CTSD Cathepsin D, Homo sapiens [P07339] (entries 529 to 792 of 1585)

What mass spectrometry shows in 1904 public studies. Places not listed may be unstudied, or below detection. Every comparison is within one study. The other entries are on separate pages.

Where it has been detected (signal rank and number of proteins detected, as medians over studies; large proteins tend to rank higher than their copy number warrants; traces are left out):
maternal-fetal contact region; #200 of 1200 (1 study)
transplanted colon organoids; #390 of 4700 (1 study)
SW480 cells; #460 of 6500 (9 studies, middle half 310 to 510)
occipital artery; #370 of 4200 (1 study)
prostate; #290 of 2500 (4 studies, 67 to 560)
HBEC3-KT cells; #390 of 4600 (1 study)
Huh7 cells (Homo sapiens with Zika virus); #240 of 1800 (1 study)
dermal microvascular endothelial cells; #470 of 6700 (2 studies, 420 to 520)
HPDE cells; #290 of 2500 (1 study)
left atrial appendage; #270 of 2200 (1 study)
THP-1 cells (Homo sapiens with Mycobacterium marinum); #320 of 3100 (1 study)
HEK293A cells; #380 of 4400 (1 study)
AsPC-1 cells; #360 of 4000 (3 studies, 300 to 400)
SK-N-SH cells (Homo sapiens with Japanese encephalitis virus); #320 of 3200 (1 study)
HFF cells infected with parasites (Toxoplasma gondii with Homo sapiens); #360 of 4000 (1 study)
brain microvascular endothelial cells; #400 of 4900 (5 studies, 340 to 910)
HL-60 cells; #390 of 4600 (6 studies, 260 to 910)
HFFF-TERT fibroblasts (Homo sapiens with human cytomegalovirus); #440 of 5800 (1 study)
dermal lymphatic endothelial cells; #400 of 4600 (1 study)
NT2-D1 cells; #410 of 4800 (1 study)
hippocampal graft (Homo sapiens with Mus musculus); #510 of 7600 (1 study)
tonsil; #350 of 3600 (2 studies, 200 to 510)
lens capsule; #150 of 680 (2 studies, 130 to 180)
HGEK-16 gingival keratinocytes (Homo sapiens with Aggregatibacter aphrophilus); #340 of 3300 (1 study)
dental pulp; #180 of 870 (1 study)
trophoblast stem cells; #430 of 5200 (2 studies, 400 to 460)
melanoma tumor; #310 of 2700 (1 study)
esophagus; #310 of 2800 (6 studies, 160 to 620)
hair shaft; #120 of 440 (2 studies, 93 to 160)
MD55A3 cells; #520 of 7700 (1 study)
H1975 cells; #330 of 3000 (1 study)
cultured breast cell line; #500 of 6900 (1 study)
HGEK-16 gingival keratinocytes (Homo sapiens with Aggregatibacter aphrophilus with Aggregatibacter actinomycetemcomitans); #350 of 3300 (1 study)
SH-SY5Y cells; #510 of 7100 (16 studies, middle half 360 to 740)
sural nerve; #180 of 920 (1 study)
stem cell-derived cerebral organoids; #450 of 5600 (1 study)
seminal vesicle; #260 of 1800 (1 study)
KG-1 cells; #470 of 6000 (1 study)
SK-N-SH cells (Homo sapiens with West Nile virus); #340 of 3200 (1 study)
HFFF2 cells (Homo sapiens with Human betaherpesvirus 5); #500 of 6800 (1 study)
SW620 cells; #430 of 5000 (6 studies, 220 to 860)
Merkel cell carcinoma xenograft tumor (Homo sapiens with Mus musculus); #630 of 11000 (1 study)
SNU-423 cells; #500 of 6600 (1 study)
olfactory neuroepithelial cells; #330 of 2900 (1 study)
PC-3 cells; #470 of 5800 (10 studies, middle half 360 to 470)
JSQ-3 cells; #350 of 3300 (1 study)
A549 cells (Homo sapiens with Human adenovirus C serotype 5); #460 of 5600 (1 study)
bronchial epithelial cells; #380 of 3700 (3 studies, 73 to 380)
prostate tumor xenograft; #240 of 1500 (1 study)
MIA PaCa-2 cells; #440 of 5000 (12 studies, middle half 390 to 540)
bronchial epithelial cells (Homo sapiens with Severe acute respiratory syndrome coronavirus 2); #460 of 5400 (1 study)
mammary gland; #190 of 950 (1 study)
umbilical cord blood; #290 of 2200 (1 study)
coronary artery; #190 of 880 (1 study)
colon organoids; #360 of 3300 (3 studies, 230 to 990)
stem cell-derived cardiomyocyte aggregates; #400 of 4000 (1 study)
white blood cells; #290 of 2100 (2 studies, 250 to 330)
HGEK-16 gingival keratinocytes; #350 of 3100 (1 study)
kidney organoids; #400 of 3800 (2 studies, 360 to 430)
esophageal epithelium; #320 of 2500 (1 study)
pluripotent stem cells; #480 of 5600 (1 study)
osteosarcoma cells; #540 of 7100 (1 study)
A431/CCKBR cells; #380 of 3500 (1 study)
ovary; #390 of 3600 (2 studies, 310 to 470)
NCI-H1568 cells; #550 of 7200 (1 study)
dermis; #310 of 2300 (3 studies, 290 to 710)
Kasumi-1 cells; #440 of 4500 (3 studies, 320 to 700)
nasopharyngeal swab (Homo sapiens with Severe acute respiratory syndrome coronavirus 2); #66 of 100 (1 study)
A549 cells (Homo sapiens with Severe acute respiratory syndrome coronavirus 2); #420 of 4100 (4 studies, 190 to 540)
CD3+ T cells; #370 of 3100 (1 study)
thrombus; #280 of 1800 (2 studies, 190 to 360)
HGEK-16 gingival keratinocytes (Homo sapiens with Aggregatibacter actinomycetemcomitans); #380 of 3300 (1 study)
H9 embryonic stem cells; #450 of 4600 (1 study)
NCI-H660 cells; #650 of 9500 (1 study)
C-28/I2 cells; #410 of 3800 (1 study)
soleus muscle; #460 of 4700 (2 studies, 280 to 640)
amnion; #310 of 2100 (1 study)
cartilage; #170 of 620 (1 study)
cortical organoids; #470 of 4800 (5 studies, 260 to 830)
Ishikawa cells; #500 of 5400 (2 studies, 290 to 700)
Patu-T cells; #360 of 2800 (1 study)
H1299 cells; #580 of 7300 (3 studies, 370 to 1100)
pancreatic stellate cells; #350 of 2600 (2 studies, 320 to 380)
RERF-LC-KJ cells; #390 of 3300 (1 study)
COR-L24 cells; #630 of 8500 (1 study)
iPSC-derived midbrain progenitor cells; #560 of 6700 (1 study)
telencephalic organoids; #530 of 5900 (1 study)
HPNE cells; #480 of 4900 (1 study)
LS174T cells; #480 of 4700 (2 studies, 410 to 540)
cortical plate; #350 of 2600 (1 study)
MelJuSo cells; #490 of 5000 (2 studies, 360 to 630)
CD8+ T cells; #340 of 2400 (4 studies, 120 to 530)
saliva; #160 of 540 (15 studies, middle half 140 to 200)
intracellular in epithelial cells (Pseudomonas aeruginosa with Homo sapiens); #450 of 4200 (1 study)
A549-hACE2 cells (Homo sapiens with Severe acute respiratory syndrome coronavirus 2); #570 of 6700 (1 study)
low-grade serous ovarian cancer cells; #410 of 3400 (1 study)
NB1 cells; #640 of 8300 (2 studies)
tumor pericytes; #520 of 5600 (1 study)
HT-29 cells; #590 of 7100 (6 studies, 67 to 770)
dental pulp stem cells; #470 of 4400 (1 study)
LPS141 cells; #580 of 6600 (1 study)
Flp-In 293 cells; #620 of 7700 (1 study)
occipital cortex; #440 of 3800 (1 study)
metastatic tumor; #320 of 2100 (1 study)
MDA-MB-436 cells; #290 of 1600 (1 study)
endothelial cells; #370 of 2700 (2 studies, 360 to 380)
blood neutrophils; #420 of 3500 (10 studies, middle half 280 to 480)
endometrium; #450 of 4000 (1 study)
T24 cells; #480 of 4400 (4 studies, 400 to 530)
H1792 cells; #390 of 2900 (1 study)
WPMY-1 cells; #400 of 3100 (1 study)
LN-229 cells; #320 of 2000 (2 studies, 140 to 500)
iPSC-derived cardiac cells; #600 of 6800 (1 study)
gastric tumor tissue immune cells; #290 of 1600 (1 study)
meningioma; #240 of 1100 (3 studies, 150 to 260)
HSB-2 cells; #420 of 3300 (1 study)
NT2 cells; #570 of 6100 (2 studies, 410 to 730)
SUIT-2.028 cells; #300 of 1700 (1 study)
blood; #220 of 950 (1 study)
colon submucosa/wall; #400 of 3000 (1 study)
SW48 cells; #430 of 3400 (1 study)
BxPC-3 cells; #420 of 3300 (3 studies, 280 to 420)
HK-2 cells (Homo sapiens with Severe acute respiratory syndrome coronavirus 2); #490 of 4300 (1 study)
small intestine epithelium; #220 of 890 (1 study)
LM3 cells; #540 of 5300 (1 study)
WM-266-4 cells; #370 of 2500 (1 study)
SKM-1 cells; #580 of 6000 (1 study)
22Rv1 cells; #540 of 5100 (8 studies, middle half 460 to 670)
endometrial stromal cells; #270 of 1300 (1 study)
LM2 cells; #650 of 7400 (1 study)
2-cell embryo; #590 of 6100 (1 study)
kidney stone; #150 of 400 (1 study)
iPSC-derived cardioids; #510 of 4600 (1 study)
iPSC-derived neuronal cells; #660 of 7600 (1 study)
NUGC cells; #360 of 2200 (1 study)
prostate tumor orthograft (Homo sapiens with Mus musculus); #410 of 3000 (1 study)
trophectoderm stem cells; #420 of 3000 (1 study)
Hs 766T cells; #380 of 2400 (2 studies, 160 to 590)
LUHMES cells; #530 of 4700 (2 studies, 290 to 770)
PNT1A cells; #560 of 5300 (1 study)
oocytes; #340 of 1900 (1 study)
placental villi (Homo sapiens with Zika virus); #440 of 3200 (1 study)
bladder cancer cell lines; #540 of 4900 (1 study)
vagina (microbial community with Homo sapiens); #180 of 520 (1 study)
ML-2 cells; #590 of 5800 (1 study)
HFFF2 cells; #640 of 6700 (1 study)
cancer cell lines; #650 of 6900 (2 studies, 410 to 880)
MEL202 R625G-DEG cells; #690 of 7900 (1 study)
hematopoietic stem cells; #460 of 3500 (1 study)
LX-2 cells; #670 of 7300 (2 studies, 320 to 1000)
skin dermal-epidermal junction; #240 of 920 (1 study)
NCI-H23 cells; #580 of 5400 (2 studies, 260 to 900)
menstrual blood-derived mesenchymal stem cells; #280 of 1300 (1 study)
A2780 cells; #620 of 6100 (4 studies, 260 to 1000)
THP-1 cells; #530 of 4400 (17 studies, middle half 360 to 960)
PLB-985 cells; #620 of 5900 (1 study)
HMEC-1 cells; #470 of 3300 (1 study)
lymphoma cell lines; #780 of 9100 (1 study)
SQ20B cells; #460 of 3200 (1 study)
QBI-293 cells; #680 of 7000 (1 study)
anus; #410 of 2600 (1 study)
MM6 cells; #630 of 5900 (1 study)
Jurkat cells; #580 of 5000 (20 studies, middle half 490 to 820)
NCI-H2030 cells; #620 of 5600 (2 studies, 460 to 790)
CD4+CCR6+ T cells; #580 of 5000 (1 study)
ECRF24 cells; #480 of 3300 (1 study)
SCC61 cells; #480 of 3300 (1 study)
SeAx cells; #490 of 3500 (1 study)
skeletal muscle fibers; #390 of 2200 (7 studies, 160 to 540)
MM.1S cells; #630 of 5600 (8 studies, middle half 380 to 760)
MDA-MB-231-LM2 cells; #620 of 5600 (1 study)
exhaled breath condensate (Homo sapiens with Mycobacterium tuberculosis); #130 of 240 (1 study)
chorionic villi; #280 of 1100 (2 studies, 220 to 340)
monocyte-derived dendritic cells; #390 of 2100 (1 study)
giant cell tumor of bone cells; #710 of 7000 (1 study)
B cells; #420 of 2400 (2 studies, 370 to 460)
outer annulus fibrosus; #330 of 1500 (1 study)
A375 cells; #640 of 5600 (16 studies, middle half 490 to 930)
iPSC-derived skeletal muscle cells; #290 of 1200 (1 study)
T-ALL cells; #590 of 4800 (2 studies, 400 to 780)
induced regulatory T cells; #500 of 3500 (1 study)
lymph node perfusate; #330 of 1500 (1 study)
gingival crevicular fluid; #250 of 880 (1 study)
LOUCY cells; #520 of 3600 (1 study)
BE(2)-C cells; #640 of 5400 (2 studies, 400 to 870)
tumor interstitial fluid; #410 of 2200 (1 study)
H460 cells; #600 of 4800 (2 studies, 450 to 740)
MO3.13 cells; #370 of 1800 (4 studies, 300 to 760)
OKF6/TERT1 cells; #560 of 4100 (1 study)
PEER cells; #510 of 3400 (1 study)
SK-N-SH cells (Homo sapiens with Severe acute respiratory syndrome coronavirus 2); #590 of 4600 (1 study)
HLE-B3 cells; #590 of 4600 (1 study)
adipose-derived stem cells; #480 of 3100 (1 study)
iPSC-derived neural cells; #800 of 8300 (1 study)
A549 cells (Homo sapiens with Simian adenovirus Y25 with Severe acute respiratory syndrome coronavirus 2); #700 of 6400 (1 study)
conventional CD4+ T cells; #480 of 3000 (1 study)
OPM-2 cells; #790 of 8100 (1 study)
pheochromocytoma cells; #530 of 3600 (1 study)
intestine; #430 of 2400 (2 studies, 410 to 440)
neural stem cell spheroids; #460 of 2600 (1 study)
HEK293 Flp-In cells; #810 of 8400 (1 study)
thymus; #490 of 3100 (1 study)
HT-1080 cells; #610 of 4600 (4 studies, 200 to 710)
ALL-SIL cells; #510 of 3300 (1 study)
MOLM-13 cells; #620 of 4800 (4 studies, 360 to 1300)
CD4+ T cells; #780 of 7700 (3 studies, 490 to 1500)
cerebellar cortex; #300 of 1100 (2 studies, 100 to 500)
T cells; #550 of 3700 (7 studies, 110 to 1700)
pancreatic cancer cells; #720 of 6300 (3 studies, 320 to 1200)
HAP1 cells; #760 of 7000 (12 studies, middle half 590 to 1100)
KMS-34 cells; #620 of 4700 (1 study)
BPH1 cells; #360 of 1600 (1 study)
U2OS cells; #620 of 4700 (19 studies, middle half 480 to 900)
293T cells (Homo sapiens with Severe acute respiratory syndrome coronavirus 2); #800 of 7600 (1 study)
midbrain organoids; #610 of 4400 (2 studies, 590 to 620)
AC16 cells; #740 of 6500 (2 studies, 680 to 810)
SK-N-BE(2) cells; #750 of 6600 (2 studies, 680 to 830)
duodenum; #340 of 1300 (2 studies, 230 to 450)
BT-549 cells; #650 of 4800 (3 studies, 310 to 2600)
Hs68 cells; #320 of 1200 (1 study)
SW480 and SW620 cells; #570 of 3700 (1 study)
pluripotent stem cell-derived neurons; #600 of 4100 (1 study)
colon cancer cells; #740 of 6100 (1 study)
iPSC-derived cortical neurons; #700 of 5500 (2 studies, 630 to 770)
SNU-475 cells; #300 of 1000 (1 study)
gingiva; #360 of 1400 (1 study)
LN-18 cells; #460 of 2300 (1 study)
LP-1 cells; #880 of 8100 (1 study)
293T cells; #710 of 5400 (2 studies, 670 to 760)
SK-HEP-1 cells; #590 of 3600 (1 study)
NCI-H838 cells; #550 of 3100 (1 study)
CCRF-CEM cells; #600 of 3600 (1 study)
HFE145 cells; #490 of 2400 (1 study)
HEK293 cells; #740 of 5400 (51 studies, middle half 530 to 1000)
appendix; #450 of 2000 (1 study)
peritoneum; #180 of 320 (1 study)
patient-derived glioblastoma cells; #650 of 4100 (1 study)
SUIT-2 cells; #490 of 2300 (2 studies, 410 to 560)
SCC13 cells; #680 of 4400 (1 study)
EOL-1 cells; #790 of 5900 (1 study)
ventricular zone; #520 of 2600 (1 study)
OCI-AML2 cells; #750 of 5200 (2 studies, 640 to 860)
amniotic fluid cells; #440 of 1800 (3 studies, 240 to 590)
OE33 cells; #710 of 4600 (2 studies, 260 to 1200)
neuroblastoma cells; #650 of 3800 (1 study)
A549-ACE2 cells; #800 of 5700 (3 studies, 450 to 940)
NUGC-4 cells; #510 of 2300 (1 study)
P12-ICHIKAWA cells; #610 of 3300 (1 study)
CFPAC-1 cells; #500 of 2200 (2 studies, 320 to 680)
cerebellar white matter; #320 of 890 (1 study)
breast milk; #230 of 460 (1 study)
placental villi; #610 of 3200 (1 study)
GSC456 glioblastoma stem cells; #900 of 7000 (1 study)
differentiated SH-SY5Y cells; #390 of 1300 (1 study)
cervical squamous cell carcinoma cells; #860 of 6300 (1 study)
breast lobules; #320 of 900 (1 study)
PSN1 cells; #1000 of 8900 (1 study)
MEG-01 cells; #930 of 7300 (2 studies, 660 to 1200)
OV81.2 cells; #920 of 7200 (1 study)
skeletal muscle; #500 of 2100 (17 studies, middle half 430 to 640)
frontal lobe; #600 of 3000 (1 study)
HEL cells; #810 of 5500 (1 study)
A375R cells; #820 of 5600 (1 study)
HD-MB03 cells; #720 of 4300 (2 studies, 650 to 800)